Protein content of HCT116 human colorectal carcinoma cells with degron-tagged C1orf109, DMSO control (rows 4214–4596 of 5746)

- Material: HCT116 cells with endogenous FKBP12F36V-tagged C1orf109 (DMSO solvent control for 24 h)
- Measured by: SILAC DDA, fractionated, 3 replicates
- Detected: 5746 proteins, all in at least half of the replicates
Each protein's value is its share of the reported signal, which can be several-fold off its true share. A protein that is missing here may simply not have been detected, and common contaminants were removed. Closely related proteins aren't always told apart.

4214. FBXO7 – F-box only protein 7	6.3 ppm
4215. ASTN2 – Astrotactin-2	6.3 ppm, found in 2 of 3
4216. CCNY – Cyclin-Y	6.3 ppm, found in 2 of 3
4217. TMEM41A – Transmembrane protein 41A	6.3 ppm, found in 2 of 3
4218. TAF10 – Transcription initiation factor TFIID subunit 10	6.2 ppm
4219. IGSF8 – Immunoglobulin superfamily member 8	6.2 ppm
4220. CNOT2 – CCR4-NOT transcription complex subunit 2	6.2 ppm
4221. MROH1 – Maestro heat-like repeat-containing protein family member 1	6.2 ppm
4222. RAB4A – Ras-related protein Rab-4A	6.2 ppm
4223. TUBGCP2 – Gamma-tubulin complex component 2	6.2 ppm
4224. TJAP1 – Tight junction-associated protein 1	6.2 ppm, found in 2 of 3
4225. VPS36 – Vacuolar protein-sorting-associated protein 36	6.2 ppm
4226. ALG5 – Dolichyl-phosphate beta-glucosyltransferase	6.2 ppm
4227. WARS2 – Tryptophan--tRNA ligase, mitochondrial	6.2 ppm
4228. ABCB10 – ATP-binding cassette sub-family B member 10, mitochondrial	6.2 ppm
4229. TRABD – TraB domain-containing protein	6.2 ppm, found in 2 of 3
4230. GABPB1 – GA-binding protein subunit beta-1	6.2 ppm
4231. ATPAF2 – ATP synthase mitochondrial F1 complex assembly factor 2	6.2 ppm, found in 2 of 3
4232. DLGAP5 – Disks large-associated protein 5	6.2 ppm
4233. AAMDC – Mth938 domain-containing protein	6.2 ppm
4234. SIPA1L1 – Signal-induced proliferation-associated 1-like protein 1	6.1 ppm
4235. ITPR1 – Inositol 1,4,5-trisphosphate-gated calcium channel ITPR1	6.1 ppm
4236. GPN1 – GPN-loop GTPase 1	6.1 ppm
4237. SNX30 – Sorting nexin-30	6.1 ppm
4238. SETD1A – Histone-lysine N-methyltransferase SETD1A	6.1 ppm
4239. CD55 – Complement decay-accelerating factor	6.1 ppm
4240. GNAQ – Guanine nucleotide-binding protein G(q) subunit alpha	6.1 ppm
4241. FNBP1L – Formin-binding protein 1-like	6.1 ppm
4242. ADGRG1 – Adhesion G-protein coupled receptor G1	6.1 ppm
4243. MT-ND4 – NADH-ubiquinone oxidoreductase chain 4	6.1 ppm
4244. PTPRJ – Receptor-type tyrosine-protein phosphatase eta	6.1 ppm
4245. MLLT1 – Protein ENL	6.1 ppm
4246. NKAP/NKAPL – NF-kappa-B-activating protein	6.1 ppm
4247. ZDHHC20 – Palmitoyltransferase ZDHHC20	6.1 ppm, found in 2 of 3
4248. TMEM132A – Transmembrane protein 132A	6 ppm, found in 2 of 3
4249. PIK3C3 – Phosphatidylinositol 3-kinase catalytic subunit type 3	6 ppm
4250. SLC25A32 – Solute carrier family 25 member 32	6 ppm, found in 2 of 3
4251. TRPM4 – Transient receptor potential cation channel subfamily M member 4	6 ppm
4252. DERA – Deoxyribose-phosphate aldolase	6 ppm
4253. TMEM9 – Proton-transporting V-type ATPase complex assembly regulator TMEM9	6 ppm, found in 2 of 3
4254. ZNF629 – Zinc finger protein 629	6 ppm
4255. MIEF1 – Mitochondrial ribosome and complex I assembly factor AltMIEF1	6 ppm
4256. ATPAF1 – ATP synthase mitochondrial F1 complex assembly factor 1	6 ppm
4257. NF2 – Merlin	6 ppm
4258. BAD – Bcl2-associated agonist of cell death	6 ppm
4259. LAMTOR2 – Ragulator complex protein LAMTOR2	6 ppm
4260. EIPR1 – EARP and GARP complex-interacting protein 1	6 ppm
4261. NUDT15 – Nucleotide triphosphate diphosphatase NUDT15	6 ppm
4262. CDK2AP1/CDK2AP2 – Cyclin-dependent kinase 2-associated protein 1	6 ppm, found in 2 of 3
4263. EMC4 – ER membrane protein complex subunit 4	6 ppm
4264. UNC119B – Protein unc-119 homolog B	6 ppm
4265. PHC3 – Polyhomeotic-like protein 3	6 ppm, found in 2 of 3
4266. DAXX – Death domain-associated protein 6	5.9 ppm
4267. TRIM26 – Tripartite motif-containing protein 26	5.9 ppm
4268. RBM47 – RNA-binding protein 47	5.9 ppm, found in 2 of 3
4269. GFER – FAD-linked sulfhydryl oxidase ALR	5.9 ppm, found in 2 of 3
4270. CDH1 – Cadherin-1	5.9 ppm
4271. TCF20 – Transcription factor 20	5.9 ppm
4272. TAMM41 – Phosphatidate cytidylyltransferase, mitochondrial	5.9 ppm
4273. STK38L – Serine/threonine-protein kinase 38-like	5.9 ppm
4274. ACAD10 – Acyl-CoA dehydrogenase family member 10	5.9 ppm
4275. EIF4EBP2 – Eukaryotic translation initiation factor 4E-binding protein 2	5.9 ppm
4276. MSX2 – Homeobox protein MSX-2	5.9 ppm
4277. GINS4 – DNA replication complex GINS protein SLD5	5.9 ppm
4278. CASKIN2 – Caskin-2	5.9 ppm
4279. PITHD1 – PITH domain-containing protein 1	5.9 ppm
4280. PPP6C – Serine/threonine-protein phosphatase 6 catalytic subunit	5.9 ppm
4281. ALG13 – UDP-N-acetylglucosamine transferase subunit ALG13	5.9 ppm
4282. ZDHHC13 – Palmitoyltransferase ZDHHC13	5.9 ppm
4283. MAP1LC3B/MAP1LC3B2/MAP1LC3A – Microtubule-associated protein 1 light chain 3 beta	5.9 ppm
4284. ARAP1 – Arf-GAP with Rho-GAP domain, ANK repeat and PH domain-containing protein 1	5.9 ppm
4285. TEX2 – Testis-expressed protein 2	5.9 ppm, found in 2 of 3
4286. COX19 – Cytochrome c oxidase assembly protein COX19	5.9 ppm, found in 2 of 3
4287. GOSR2 – Golgi SNAP receptor complex member 2	5.9 ppm
4288. FAM177A1 – Protein FAM177A1	5.8 ppm
4289. TBC1D8B – TBC1 domain family member 8B	5.8 ppm, found in 2 of 3
4290. COL6A2 – Collagen alpha-2(VI) chain	5.8 ppm, found in 2 of 3
4291. CCNE1 – G1/S-specific cyclin-E1	5.8 ppm
4292. AGO1/AGO4 – Protein argonaute-1	5.8 ppm
4293. CHRAC1 – Chromatin accessibility complex protein 1	5.8 ppm, found in 2 of 3
4294. HSCB – Iron-sulfur cluster co-chaperone protein HscB	5.8 ppm
4295. FER – Tyrosine-protein kinase Fer	5.8 ppm
4296. CPNE7 – Copine-7	5.8 ppm
4297. LACTB – Serine beta-lactamase-like protein LACTB, mitochondrial	5.8 ppm
4298. FAM118B – Protein FAM118B	5.8 ppm, found in 2 of 3
4299. PLCG1 – 1-phosphatidylinositol 4,5-bisphosphate phosphodiesterase gamma-1	5.8 ppm
4300. PPP2CB – Serine/threonine-protein phosphatase 2A catalytic subunit beta isoform	5.8 ppm, found in 2 of 3
4301. YIPF4 – Protein YIPF4	5.8 ppm
4302. TP53RK – EKC/KEOPS complex subunit TP53RK	5.8 ppm
4303. CDR2L – Cerebellar degeneration-related protein 2-like	5.8 ppm
4304. FYTTD1 – UAP56-interacting factor	5.7 ppm, found in 2 of 3
4305. PIGK – GPI-anchor transamidase	5.7 ppm
4306. THNSL1 – Threonine synthase-like 1	5.7 ppm
4307. BABAM2 – BRISC and BRCA1-A complex member 2	5.7 ppm
4308. OPA3 – Optic atrophy 3 protein	5.7 ppm
4309. STEAP3 – Metalloreductase STEAP3	5.7 ppm
4310. TTC27 – Tetratricopeptide repeat protein 27	5.7 ppm
4311. EIF4E2 – Eukaryotic translation initiation factor 4E type 2	5.7 ppm, found in 2 of 3
4312. IREB2 – Iron-responsive element-binding protein 2	5.7 ppm
4313. RAP2C – Ras-related protein Rap-2c	5.7 ppm
4314. PHLDB1 – Pleckstrin homology-like domain family B member 1	5.7 ppm
4315. USP3 – Ubiquitin carboxyl-terminal hydrolase 3	5.7 ppm, found in 2 of 3
4316. PIGG – GPI ethanolamine phosphate transferase 2, catalytic subunit	5.7 ppm
4317. LRRC20 – Leucine-rich repeat-containing protein 20	5.7 ppm
4318. ZFYVE16 – Zinc finger FYVE domain-containing protein 16	5.7 ppm
4319. RANBP10 – Ran-binding protein 10	5.7 ppm
4320. TMUB1 – Transmembrane and ubiquitin-like domain-containing protein 1	5.7 ppm
4321. ACTR8 – Actin-related protein 8	5.7 ppm, found in 2 of 3
4322. NFYA – Nuclear transcription factor Y subunit alpha	5.7 ppm
4323. AP1S1 – AP-1 complex subunit sigma-1A	5.7 ppm, found in 2 of 3
4324. BIRC3/BIRC2 – Baculoviral IAP repeat-containing protein 3	5.7 ppm
4325. PRXL2B – Prostamide/prostaglandin F synthase	5.6 ppm
4326. TSPAN10 – Tetraspanin-10	5.6 ppm, found in 2 of 3
4327. APOBEC3F – DNA dC->dU-editing enzyme APOBEC-3F	5.6 ppm
4328. NIPA1 – Magnesium transporter NIPA1	5.6 ppm, found in 2 of 3
4329. CHKA – Choline kinase alpha	5.6 ppm
4330. FSD1 – Fibronectin type III and SPRY domain-containing protein 1	5.6 ppm
4331. VMA22 – Vacuolar ATPase assembly protein VMA22	5.6 ppm, found in 2 of 3
4332. MIOS – GATOR2 complex protein MIOS	5.6 ppm
4333. TP53I11 – Tumor protein p53-inducible protein 11	5.6 ppm
4334. CDK8/CDK19 – Cyclin-dependent kinase 8	5.6 ppm
4335. GTF2H1 – General transcription factor IIH subunit 1	5.6 ppm
4336. RABL6 – Rab-like protein 6	5.6 ppm, found in 2 of 3
4337. ANAPC1 – Anaphase-promoting complex subunit 1	5.6 ppm
4338. POLG2 – DNA polymerase subunit gamma-2	5.6 ppm
4339. SMG1 – Serine/threonine-protein kinase SMG1	5.6 ppm
4340. FRMD8 – FERM domain-containing protein 8	5.6 ppm
4341. MED9 – Mediator of RNA polymerase II transcription subunit 9	5.6 ppm
4342. RNF141 – RING finger protein 141	5.6 ppm
4343. RWDD1 – RWD domain-containing protein 1	5.6 ppm, found in 2 of 3
4344. ATG12 – Ubiquitin-like protein ATG12	5.6 ppm
4345. ATXN3 – Ataxin-3	5.6 ppm
4346. ERAP1 – Endoplasmic reticulum aminopeptidase 1	5.6 ppm
4347. MRPL10 – Large ribosomal subunit protein uL10m	5.6 ppm
4348. AK6 – Adenylate kinase isoenzyme 6	5.6 ppm, found in 2 of 3
4349. TMEM65 – Transmembrane protein 65	5.6 ppm
4350. EPN3 – Epsin-3	5.6 ppm
4351. POLR3D – DNA-directed RNA polymerase III subunit RPC4	5.6 ppm
4352. CLPTM1L – Lipid scramblase CLPTM1L	5.5 ppm, found in 2 of 3
4353. GON7 – EKC/KEOPS complex subunit GON7	5.5 ppm
4354. CD81 – CD81 antigen	5.5 ppm, found in 2 of 3
4355. NFATC2IP – NFATC2-interacting protein	5.5 ppm
4356. TAF5 – Transcription initiation factor TFIID subunit 5	5.5 ppm
4357. POLR3G – DNA-directed RNA polymerase III subunit RPC7	5.5 ppm, found in 2 of 3
4358. POLR2I – DNA-directed RNA polymerase II subunit RPB9	5.5 ppm, found in 2 of 3
4359. RICTOR – Rapamycin-insensitive companion of mTOR	5.5 ppm
4360. RNF114 – E3 ubiquitin-protein ligase RNF114	5.5 ppm
4361. PIP4P1 – Type 1 phosphatidylinositol 4,5-bisphosphate 4-phosphatase	5.5 ppm, found in 2 of 3
4362. TDRKH – Tudor and KH domain-containing protein	5.5 ppm
4363. CMTR1 – Cap-specific mRNA (nucleoside-2'-O-)-methyltransferase 1	5.5 ppm
4364. ATP11A – Phospholipid-transporting ATPase IH	5.5 ppm
4365. GALT – Galactose-1-phosphate uridylyltransferase	5.5 ppm, found in 2 of 3
4366. PPP1R16A – Protein phosphatase 1 regulatory subunit 16A	5.5 ppm
4367. DIP2B – Disco-interacting protein 2 homolog B	5.5 ppm
4368. RBM45 – RNA-binding protein 45	5.5 ppm
4369. PRIM1 – DNA primase small subunit	5.5 ppm
4370. NDRG2 – Protein NDRG2	5.4 ppm
4371. MED21 – Mediator of RNA polymerase II transcription subunit 21	5.4 ppm, found in 2 of 3
4372. FERMT2 – Fermitin family homolog 2	5.4 ppm
4373. MEAF6 – Chromatin modification-related protein MEAF6	5.4 ppm
4374. KIAA1143 – Uncharacterized protein KIAA1143	5.4 ppm
4375. JPH1 – Junctophilin-1	5.4 ppm
4376. POMK – Protein O-mannose kinase	5.4 ppm
4377. TOE1 – Target of EGR1 protein 1	5.4 ppm
4378. RPS6KA4 – Ribosomal protein S6 kinase alpha-4	5.4 ppm
4379. POLR3C – DNA-directed RNA polymerase III subunit RPC3	5.4 ppm
4380. BLOC1S5 – Biogenesis of lysosome-related organelles complex 1 subunit 5	5.4 ppm
4381. PCF11 – Pre-mRNA cleavage complex 2 protein Pcf11	5.4 ppm
4382. BRAP – BRCA1-associated protein	5.4 ppm
4383. KHDC4 – KH homology domain-containing protein 4	5.4 ppm
4384. ABHD6 – Monoacylglycerol lipase ABHD6	5.4 ppm
4385. TMEM9B – Transmembrane protein 9B	5.3 ppm, found in 2 of 3
4386. KAZN – Kazrin	5.3 ppm, found in 2 of 3
4387. DDHD1 – Phospholipase DDHD1	5.3 ppm
4388. TRAF6 – TNF receptor-associated factor 6	5.3 ppm, found in 2 of 3
4389. CYSRT1 – Cysteine-rich tail protein 1	5.3 ppm, found in 2 of 3
4390. SMYD5 – Protein-lysine N-trimethyltransferase SMYD5	5.3 ppm, found in 2 of 3
4391. TOM1L2 – TOM1-like protein 2	5.3 ppm
4392. CEP85 – Centrosomal protein of 85 kDa	5.3 ppm
4393. CDC34 – Ubiquitin-conjugating enzyme E2 R1	5.3 ppm, found in 2 of 3
4394. STAG1 – Cohesin subunit SA-1	5.3 ppm
4395. MED18 – Mediator of RNA polymerase II transcription subunit 18	5.3 ppm
4396. PEX3 – Peroxisomal biogenesis factor 3	5.3 ppm, found in 2 of 3
4397. ING1 – Inhibitor of growth protein 1	5.3 ppm
4398. CUEDC1 – CUE domain-containing protein 1	5.3 ppm
4399. FGFR1OP2 – FGFR1 oncogene partner 2	5.3 ppm
4400. NCAM1 – Neural cell adhesion molecule 1	5.3 ppm
4401. TDP2 – Tyrosyl-DNA phosphodiesterase 2	5.3 ppm
4402. CDYL – Chromodomain Y-like protein	5.3 ppm
4403. COQ7 – NADPH-dependent 3-demethoxyubiquinone 3-hydroxylase, mitochondrial	5.3 ppm
4404. RNF14 – E3 ubiquitin-protein ligase RNF14	5.3 ppm
4405. ZCCHC9 – Zinc finger CCHC domain-containing protein 9	5.3 ppm, found in 2 of 3
4406. TTI2 – TELO2-interacting protein 2	5.3 ppm, found in 2 of 3
4407. NUMBL – Numb-like protein	5.3 ppm
4408. NSD1 – Histone-lysine N-methyltransferase, H3 lysine-36 specific	5.3 ppm, found in 2 of 3
4409. PURB – Transcriptional regulator protein Pur-beta	5.3 ppm, found in 2 of 3
4410. MRPL51 – Large ribosomal subunit protein mL51	5.3 ppm
4411. RETREG3 – Reticulophagy regulator 3	5.3 ppm
4412. UBE2V2 – Ubiquitin-conjugating enzyme E2 variant 2	5.3 ppm
4413. SORBS1 – Sorbin and SH3 domain-containing protein 1	5.2 ppm
4414. ACP2 – Lysosomal acid phosphatase	5.2 ppm
4415. OXR1 – Oxidation resistance protein 1	5.2 ppm
4416. CSNK1G3 – Casein kinase I isoform gamma-3	5.2 ppm
4417. GMEB1 – Glucocorticoid modulatory element-binding protein 1	5.2 ppm
4418. SDHC – Succinate dehydrogenase cytochrome b560 subunit, mitochondrial	5.2 ppm, found in 2 of 3
4419. GEMIN6 – Gem-associated protein 6	5.2 ppm, found in 2 of 3
4420. CTNNBIP1 – Beta-catenin-interacting protein 1	5.2 ppm
4421. LMBR1 – Limb region 1 protein homolog	5.2 ppm, found in 2 of 3
4422. GIT2 – ARF GTPase-activating protein GIT2	5.2 ppm
4423. UBE2A – Ubiquitin-conjugating enzyme E2 A	5.2 ppm, found in 2 of 3
4424. METAP1D – Methionine aminopeptidase 1D, mitochondrial	5.2 ppm
4425. PDE4DIP – Myomegalin	5.2 ppm
4426. GABARAP – Gamma-aminobutyric acid receptor-associated protein	5.2 ppm
4427. CMC2 – COX assembly mitochondrial protein 2 homolog	5.2 ppm, found in 2 of 3
4428. TANC1 – Protein TANC1	5.2 ppm
4429. ELF1 – ETS-related transcription factor Elf-1	5.2 ppm
4430. PTP4A2 – Protein tyrosine phosphatase type IVA 2	5.2 ppm
4431. SNIP1 – Smad nuclear-interacting protein 1	5.1 ppm
4432. PLEKHF2 – Pleckstrin homology domain-containing family F member 2	5.1 ppm
4433. RB1CC1 – RB1-inducible coiled-coil protein 1	5.1 ppm, found in 2 of 3
4434. SIGMAR1 – Sigma non-opioid intracellular receptor 1	5.1 ppm, found in 2 of 3
4435. S100A8 – Protein S100-A8	5.1 ppm, found in 2 of 3
4436. PI4KA – Phosphatidylinositol 4-kinase alpha	5.1 ppm
4437. MYO9B – Unconventional myosin-IXb	5.1 ppm
4438. USP34 – Ubiquitin carboxyl-terminal hydrolase 34	5.1 ppm
4439. EPHB2 – Ephrin type-B receptor 2	5.1 ppm
4440. FRMD5 – FERM domain-containing protein 5	5.1 ppm
4441. PRKCI – Protein kinase C iota type	5.1 ppm
4442. TBC1D2 – TBC1 domain family member 2A	5.1 ppm, found in 2 of 3
4443. MED25 – Mediator of RNA polymerase II transcription subunit 25	5.1 ppm
4444. GULP1 – PTB domain-containing engulfment adapter protein 1	5.1 ppm
4445. PLGRKT – Plasminogen receptor (KT)	5.1 ppm
4446. OPTN – Optineurin	5.1 ppm
4447. FAM8A1 – Protein FAM8A1	5.1 ppm
4448. EMC3 – ER membrane protein complex subunit 3	5.1 ppm
4449. RHBDF2 – Inactive rhomboid protein 2	5.1 ppm
4450. ARPIN – Arpin	5.1 ppm, found in 2 of 3
4451. COMMD2 – COMM domain-containing protein 2	5.1 ppm
4452. TRAM1 – Translocating chain-associated membrane protein 1	5.1 ppm, found in 2 of 3
4453. USP48 – Ubiquitin carboxyl-terminal hydrolase 48	5 ppm
4454. DHX57 – Putative ATP-dependent RNA helicase DHX57	5 ppm
4455. HOOK3 – Protein Hook homolog 3	5 ppm
4456. SLC7A6 – Y+L amino acid transporter 2	5 ppm
4457. LDAH – Lipid droplet-associated hydrolase	5 ppm
4458. COMMD10 – COMM domain-containing protein 10	5 ppm
4459. CLDND1 – Claudin domain-containing protein 1	5 ppm
4460. RSBN1L – Lysine-specific demethylase RSBN1L	5 ppm
4461. FADS3 – Fatty acid desaturase 3	5 ppm
4462. NSL1 – Kinetochore-associated protein NSL1 homolog	5 ppm
4463. PPM1F – Protein phosphatase 1F	5 ppm, found in 2 of 3
4464. C1orf122 – Uncharacterized protein C1orf122	5 ppm
4465. PLCB4 – 1-phosphatidylinositol 4,5-bisphosphate phosphodiesterase	5 ppm, found in 2 of 3
4466. KAT7 – Histone acetyltransferase KAT7	4.9 ppm
4467. FHIP2A – FHF complex subunit HOOK interacting protein 2A	4.9 ppm
4468. TEFM – Transcription elongation factor, mitochondrial	4.9 ppm, found in 2 of 3
4469. HDDC3 – Guanosine-3',5'-bis(diphosphate) 3'-pyrophosphohydrolase MESH1	4.9 ppm
4470. C1orf174 – UPF0688 protein C1orf174	4.9 ppm, found in 2 of 3
4471. EPB41L5 – Band 4.1-like protein 5	4.9 ppm
4472. RASA1 – Ras GTPase-activating protein 1	4.9 ppm, found in 2 of 3
4473. EIF4ENIF1 – Eukaryotic translation initiation factor 4E transporter	4.9 ppm
4474. TUT7 – Terminal uridylyltransferase 7	4.9 ppm
4475. PTTG1IP – Pituitary tumor-transforming gene 1 protein-interacting protein	4.9 ppm, found in 2 of 3
4476. UBE2C – Ubiquitin-conjugating enzyme E2 C	4.9 ppm
4477. TAPBP – Tapasin	4.9 ppm, found in 2 of 3
4478. PHF23 – PHD finger protein 23	4.9 ppm, found in 2 of 3
4479. ERF – ETS domain-containing transcription factor ERF	4.9 ppm
4480. NOTCH3 – Neurogenic locus notch homolog protein 3	4.9 ppm
4481. SCAF1 – Splicing factor, arginine/serine-rich 19	4.9 ppm
4482. UNK – RING finger protein unkempt homolog	4.9 ppm
4483. ABHD5 – 1-acylglycerol-3-phosphate O-acyltransferase ABHD5	4.9 ppm
4484. GINS2 – DNA replication complex GINS protein PSF2	4.9 ppm
4485. ABCD1 – ATP-binding cassette sub-family D member 1	4.9 ppm
4486. MAPRE2 – Microtubule-associated protein RP/EB family member 2	4.9 ppm
4487. MOSPD2 – Motile sperm domain-containing protein 2	4.9 ppm, found in 2 of 3
4488. MAPK8 – Mitogen-activated protein kinase 8	4.9 ppm
4489. TYMS – Thymidylate synthase	4.8 ppm
4490. NUDT16L1 – Tudor-interacting repair regulator protein	4.8 ppm, found in 2 of 3
4491. RELL1 – RELT-like protein 1	4.8 ppm
4492. ANKRD28 – Serine/threonine-protein phosphatase 6 regulatory ankyrin repeat subunit A	4.8 ppm
4493. TEX264 – Testis-expressed protein 264	4.8 ppm, found in 2 of 3
4494. BRD1 – Bromodomain-containing protein 1	4.8 ppm
4495. FKBP14 – Peptidyl-prolyl cis-trans isomerase FKBP14	4.8 ppm, found in 2 of 3
4496. CANT1 – Soluble calcium-activated nucleotidase 1	4.8 ppm
4497. ATF7IP – Activating transcription factor 7-interacting protein 1	4.8 ppm
4498. EDRF1 – Erythroid differentiation-related factor 1	4.8 ppm
4499. IGFBP2 – Insulin-like growth factor-binding protein 2	4.8 ppm, found in 2 of 3
4500. MT-ND1 – NADH-ubiquinone oxidoreductase chain 1	4.8 ppm, found in 2 of 3
4501. APTX – Aprataxin	4.8 ppm
4502. CNNM3 – Metal transporter CNNM3	4.8 ppm
4503. AGPAT2 – 1-acyl-sn-glycerol-3-phosphate acyltransferase beta	4.8 ppm, found in 2 of 3
4504. ACTR5 – Actin-related protein 5	4.8 ppm
4505. GLE1 – mRNA export factor GLE1	4.8 ppm
4506. RBCK1 – RanBP-type and C3HC4-type zinc finger-containing protein 1	4.8 ppm
4507. VKORC1L1 – Vitamin K epoxide reductase complex subunit 1-like protein 1	4.8 ppm, found in 2 of 3
4508. HSP90AA4P – Putative heat shock protein HSP 90-alpha A4	4.8 ppm, found in 2 of 3
4509. PLEKHA5 – Pleckstrin homology domain-containing family A member 5	4.8 ppm
4510. BET1L – BET1-like protein	4.8 ppm, found in 2 of 3
4511. LRCH1 – Leucine-rich repeat and calponin homology domain-containing protein 1	4.8 ppm
4512. STARD10 – START domain-containing protein 10	4.8 ppm
4513. TMEM230 – Transmembrane protein 230	4.8 ppm, found in 2 of 3
4514. RXRB – Retinoic acid receptor RXR-beta	4.8 ppm
4515. EPDR1 – Mammalian ependymin-related protein 1	4.8 ppm
4516. QTRT2 – Queuine tRNA-ribosyltransferase accessory subunit 2	4.8 ppm, found in 2 of 3
4517. DAB2IP – Disabled homolog 2-interacting protein	4.7 ppm
4518. RAB2B – Ras-related protein Rab-2B	4.7 ppm, found in 2 of 3
4519. BUD13 – BUD13 homolog	4.7 ppm, found in 2 of 3
4520. RABIF – Guanine nucleotide exchange factor MSS4	4.7 ppm
4521. ARHGAP8 – Rho GTPase-activating protein 8	4.7 ppm, found in 2 of 3
4522. ACBD6 – Acyl-CoA-binding domain-containing protein 6	4.7 ppm
4523. MAX – Protein max	4.7 ppm, found in 2 of 3
4524. UXT – Protein UXT	4.7 ppm, found in 2 of 3
4525. NIPBL – Nipped-B-like protein	4.7 ppm
4526. CEBPB – CCAAT/enhancer-binding protein beta	4.7 ppm, found in 2 of 3
4527. ATP7A – Copper-transporting ATPase 1	4.7 ppm
4528. ZBTB21 – Zinc finger and BTB domain-containing protein 21	4.7 ppm
4529. TRIM24 – Transcription intermediary factor 1-alpha	4.7 ppm
4530. GTF2H2C/GTF2H2 – General transcription factor IIH subunit 2-like protein	4.7 ppm
4531. TMEM160 – Transmembrane protein 160	4.7 ppm
4532. SMAD4 – Mothers against decapentaplegic homolog 4	4.7 ppm, found in 2 of 3
4533. PLEKHO2 – Pleckstrin homology domain-containing family O member 2	4.7 ppm, found in 2 of 3
4534. SNX8 – Sorting nexin-8	4.7 ppm
4535. SIRT6 – NAD-dependent protein deacylase sirtuin-6	4.6 ppm
4536. PISD – Phosphatidylserine decarboxylase proenzyme, mitochondrial	4.6 ppm
4537. MCRIP1 – Mapk-regulated corepressor-interacting protein 1	4.6 ppm
4538. GALNT3 – Polypeptide N-acetylgalactosaminyltransferase 3	4.6 ppm
4539. COQ8B – Atypical kinase COQ8B, mitochondrial	4.6 ppm
4540. AKT1S1 – Proline-rich AKT1 substrate 1	4.6 ppm
4541. FASTKD1 – FAST kinase domain-containing protein 1, mitochondrial	4.6 ppm
4542. IQSEC2 – IQ motif and SEC7 domain-containing protein 2	4.6 ppm
4543. TPPP – Tubulin polymerization-promoting protein	4.6 ppm, found in 2 of 3
4544. MAPK13 – Mitogen-activated protein kinase 13	4.6 ppm
4545. BLOC1S1 – Biogenesis of lysosome-related organelles complex 1 subunit 1	4.6 ppm
4546. NIPSNAP3A – Protein NipSnap homolog 3A	4.6 ppm, found in 2 of 3
4547. KDM2A – Lysine-specific demethylase 2A	4.6 ppm
4548. RNF220 – E3 ubiquitin-protein ligase RNF220	4.6 ppm, found in 2 of 3
4549. ANKRD40 – Ankyrin repeat domain-containing protein 40	4.6 ppm, found in 2 of 3
4550. NFKB1 – Nuclear factor NF-kappa-B p105 subunit	4.6 ppm
4551. ZMAT2 – Zinc finger matrin-type protein 2	4.6 ppm, found in 2 of 3
4552. MED30 – Mediator of RNA polymerase II transcription subunit 30	4.6 ppm
4553. ALAD – Delta-aminolevulinic acid dehydratase	4.5 ppm
4554. KMT2A – Histone-lysine N-methyltransferase 2A	4.5 ppm
4555. ELP2 – Elongator complex protein 2	4.5 ppm
4556. PXDNL – Probable oxidoreductase PXDNL	4.5 ppm
4557. UBIAD1 – UbiA prenyltransferase domain-containing protein 1	4.5 ppm
4558. ITM2C – Integral membrane protein 2C	4.5 ppm, found in 2 of 3
4559. CRYM – Ketimine reductase mu-crystallin	4.5 ppm
4560. WASF1 – Actin-binding protein WASF1	4.5 ppm
4561. GPC4 – Glypican-4	4.5 ppm, found in 2 of 3
4562. SMAD5 – Mothers against decapentaplegic homolog 5	4.5 ppm
4563. APBB2 – Amyloid beta precursor protein binding family B member 2	4.5 ppm
4564. TBCEL – Tubulin-specific chaperone cofactor E-like protein	4.5 ppm, found in 2 of 3
4565. C17orf75 – Protein Njmu-R1	4.5 ppm
4566. REEP3 – Receptor expression-enhancing protein 3	4.5 ppm
4567. PDPK1/PDPK2P – 3-phosphoinositide-dependent protein kinase 1	4.5 ppm
4568. UHRF2 – E3 ubiquitin-protein ligase UHRF2	4.5 ppm
4569. SYVN1 – E3 ubiquitin-protein ligase synoviolin	4.5 ppm, found in 2 of 3
4570. HEMK2 – Methyltransferase HEMK2	4.5 ppm, found in 2 of 3
4571. STARD7 – StAR-related lipid transfer protein 7, mitochondrial	4.5 ppm, found in 2 of 3
4572. ARL15 – ADP-ribosylation factor-like protein 15	4.5 ppm
4573. KTI12 – Protein KTI12 homolog	4.4 ppm
4574. MRGBP – MRG/MORF4L-binding protein	4.4 ppm, found in 2 of 3
4575. GRB7 – Growth factor receptor-bound protein 7	4.4 ppm
4576. FNBP1 – Formin-binding protein 1	4.4 ppm
4577. PLA2G4A – Cytosolic phospholipase A2	4.4 ppm
4578. BBX – HMG box transcription factor BBX	4.4 ppm
4579. ISG20L2 – Interferon-stimulated 20 kDa exonuclease-like 2	4.4 ppm
4580. MKKS – Alternative protein MKKS	4.4 ppm
4581. MARVELD3 – MARVEL domain-containing protein 3	4.4 ppm
4582. ZNF768 – Zinc finger protein 768	4.4 ppm
4583. FAM32A – Protein FAM32A	4.4 ppm
4584. SLC6A8 – Sodium- and chloride-dependent creatine transporter 1	4.4 ppm
4585. NAT1 – Arylamine N-acetyltransferase 1	4.4 ppm
4586. TRPT1 – tRNA 2'-phosphotransferase 1	4.4 ppm
4587. TOR4A – Torsin-4A	4.4 ppm
4588. CIAO3 – Cytosolic iron-sulfur assembly component 3	4.4 ppm
4589. ACAD8 – Isobutyryl-CoA dehydrogenase, mitochondrial	4.4 ppm
4590. UBE2Q1 – Ubiquitin-conjugating enzyme E2 Q1	4.4 ppm
4591. MED11 – Mediator of RNA polymerase II transcription subunit 11	4.4 ppm
4592. CDCA3 – Cell division cycle-associated protein 3	4.4 ppm
4593. MANBAL – Protein MANBAL	4.4 ppm
4594. TLE3 – Transducin-like enhancer protein 3	4.4 ppm, found in 2 of 3
4595. NAA30 – N-alpha-acetyltransferase 30	4.4 ppm
4596. NSMCE3 – Non-structural maintenance of chromosomes element 3 homolog	4.4 ppm